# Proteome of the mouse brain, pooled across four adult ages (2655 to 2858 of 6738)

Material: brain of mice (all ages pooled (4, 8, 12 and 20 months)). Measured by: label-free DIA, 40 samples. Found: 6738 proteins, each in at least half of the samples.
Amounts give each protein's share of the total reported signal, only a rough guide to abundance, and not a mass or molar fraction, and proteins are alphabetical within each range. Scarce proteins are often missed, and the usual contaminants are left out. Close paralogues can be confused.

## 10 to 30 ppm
gene_name	accession
4931406C07Rik	A0A1L1SSF8
Abcf2	Q99LE6
Acin1	Q9JIX8
Acp6	Q8BP40
Agap1	Q8BXK8
Agfg2	Q80WC7
Aimp2	Q8R010
Aip	O08915
Ajm1	A2AJA9
Akap12	Q9WTQ5
Alpl	P09242
Amer2	Q8CCJ4
Amt	Q8CFA2
Ankrd29	D3YVV3
Aplp2	Q06335
Arl2	Q9D0J4
Armc10	Q9D0L7
Atg9a	Q68FE2
Atp9a	O70228
Atrx	Q61687
Babam1	Q3UI43
Bag5	Q8CI32
Bpgm	P15327
Camsap3	Q80VC9
Ccar1	Q8CH18
Cdk18	Q04899
Celf4	Q7TSY6
Celsr2	Q9R0M0
Cers1	P27545
Chmp1b2	Q9CQD4
Chtop	Q9CY57
Clip1	Q922J3
Cmtm4	Q8CJ61
Cntnap4	Q99P47
Coa6	Q8BGD8
Coq3	Q8BMS4
Coq5	Q9CXI0
Coq6	Q8R1S0
Coro2a	Q8C0P5
Cpm	Q80V42
Cpt1c	Q8BGD5
Cpt2	P52825
Cr1l	Q64735
Cul4b	A2A432
Dctn5	Q9QZB9
Dcun1d1	Q9QZ73
Derl1	Q99J56
Dgkg	Q91WG7
Dmac2l	Q9CRA7
Dnaja4	Q9JMC3
Dnajb1	Q9QYJ3
Dnajc8	Q6NZB0
Dpm1	O70152
Dst	Q91ZU6
Eef1e1	Q9D1M4
Ehd4	Q9EQP2
Eif3h	Q91WK2
Eif3m	Q99JX4
Elmo1	Q8BPU7
Ephb2	P54763
Ero1a	Q8R180
Exoc3	Q6KAR6
Exoc5	Q3TPX4
Exoc6b	A6H5Z3
Flad1	Q8R123
Folh1	O35409
Fundc2	Q9D6K8
Fxyd6	Q9D164
Gfer	P56213
Gmpr2	Q99L27
Grcc10	O35127
Hcfc1	Q61191
Hmgb3	O54879
Hook3	Q8BUK6
Ica1	P97411
Ide	Q9JHR7
Idi1	P58044
Igsf21	Q7TNR6
Itfg1	Q99KW9
Itgav	P43406
Itgb1	P09055
Itm2c	Q91VK4
Kcnd3	Q9Z0V1
Kcnip4	Q6PHZ8
Kiaa1549	Q68FD9
L2hgdh	Q91YP0
Lamtor1	Q9CQ22
Lyplal1	Q3UFF7
Maip1	Q8BHE8
Man2c1	Q91W89
Mettl7a1	Q8C6B0
Micu1	Q8VCX5
Mindy1	Q76LS9
Mindy2	Q6PDI6
Mmaa	Q8C7H1
Mmab	Q9D273
Mrpl18	Q9CQL5
Mrpl58	Q8R035
Mrps27	Q8BK72
Mrps34	Q9JIK9
Mrrf	Q9D6S7
Mtmr2	Q9Z2D1
Nagk	Q9QZ08
Ndufaf4	Q9D1H6
Nenf	Q9CQ45
Nmt2	O70311
Nop58	Q6DFW4
Npc2	Q9Z0J0
Nras	P08556
Osbpl2	Q8BX94
Oscp1	Q8BHW2
Oxsm	Q9D404
Pak3	Q61036
Pde4d	Q01063
Pdlim5	Q8CI51
Pdp1	Q3UV70
Pdpr	Q7TSQ8
Phf5a	P83870
Pi4kb	Q8BKC8
Pitpnb	P53811
Pitrm1	Q8K411
Plppr2	A0A087WQF0
Plxnb1	Q8CJH3
Ppp1r12a	Q9DBR7
Ppp1r12c	Q3UMT1
Pptc7	Q6NVE9
Prkaa1	Q5EG47
Psmb8	P28063
Pten	O08586
Purg	Q8R4E6
Qars1	Q8BML9
Rab11fip5	Q8R361
Rab15	Q8K386
Rabep1	O35551
Rabggtb	P53612
Rasa3	Q60790
Rasgrf2	P70392
Rbfox3	Q8BIF2
Rbm8a	Q9CWZ3
Rcc2	Q8BK67
Rer1	Q9CQU3
Rragc	Q99K70
RtcA	Q9D7H3
Sec24b	Q80ZX0
Serpina1d	Q00897
Serpini1	O35684
Shfl	Q8CAK3
Shisa4	Q8CA71
Slc22a23	Q3UHH2
Slc4a8	Q8JZR6
Slc6a5	Q761V0
Slc9a1	Q61165
Slc9a6	A1L3P4
Smarcd1	Q61466
Smpd3	Q9JJY3
Sowahb	Q8BZW2
Sparc	P07214
Spg7	Q3ULF4
Srp54	P14576
Srp9	P49962
Srsf6	Q3TWW8
Stk24	Q99KH8
Strada	Q3UUJ4
Stx4	P70452
Sv2c	Q69ZS6
Taok1	Q5F2E8
Tars3	Q8BLY2
Tbc1d17	Q8BYH7
Tbl1xr1	Q8BHJ5
Tcerg1	Q8CGF7
Tfrc	Q62351
Thsd7a	Q69ZU6
Timm10b	Q9WV96
Timm22	Q9CQ85
Tlcd3b	Q7TNV1
Tmem160	Q9D938
Tmem178b	A0A5F8MQ13
Tomm40l	Q9CZR3
Tpr	F6ZDS4
Traf3	Q60803
Trappc10	Q3TLI0
Trappc11	B2RXC1
Trappc2l	Q9JME7
Trpv2	Q9WTR1
Tubg1	P83887
Ube2e2	Q91W82
Ube2q1	Q7TSS2
Ublcp1	Q8BGR9
Ubxn1	Q922Y1
Uqcc2	Q9CQY6
Urod	P70697
Usp8	Q80U87
Vac14	Q80WQ2
Vars2	Q3U2A8
Vps16	Q920Q4
Vps28	Q9D1C8
Vps36	Q91XD6
Vti1a	O89116
Vti1b	O88384
Vwa8	Q8CC88
Wdr44	Q6NVE8
Wipi2	Q80W47
Wnk1	P83741
Zranb2	Q9R020